Title: Sus scrofa triadin isoform X2 (XP_020944390.1)

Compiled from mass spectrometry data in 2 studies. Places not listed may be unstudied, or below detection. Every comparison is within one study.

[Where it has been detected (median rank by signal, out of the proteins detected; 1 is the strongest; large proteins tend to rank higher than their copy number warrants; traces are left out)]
triceps brachii muscle  no. 630 of 950 (1 study)
skeletal muscle  no. 1100 of 1800 (2 studies, 940 to 1200)

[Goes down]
DMD exon 52 deletion vs wild type, younger than 1 week, in skeletal muscle of domestic pigs: 2.1-fold (n=4)